Title: Ascorbate peroxidase2 (ZEAMMB73_Zm00001d007234) in Zea mays

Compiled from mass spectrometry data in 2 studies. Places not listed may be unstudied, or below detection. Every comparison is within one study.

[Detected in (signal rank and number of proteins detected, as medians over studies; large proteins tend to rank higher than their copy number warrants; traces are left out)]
- root (Zea mays with Herbaspirillum seropedicae) [rank 140 of 1000 (1 study)]
- callus [rank 440 of 1400 (1 study)]

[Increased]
- callus induced from immature embryo (one month) vs immature embryo — callus induced in culture from immature zygotic embryos of maize Tuxpeño VS-535 vs immature zygotic embryos of maize Tuxpeño VS-535 — 5-fold (n=3)
- callus induced from mature embryo (one month) vs mature embryo — callus induced in culture from mature zygotic embryos of maize Tuxpeño VS-535 vs mature zygotic embryos of maize Tuxpeño VS-535 — quantified only in Callus from mature (n=3)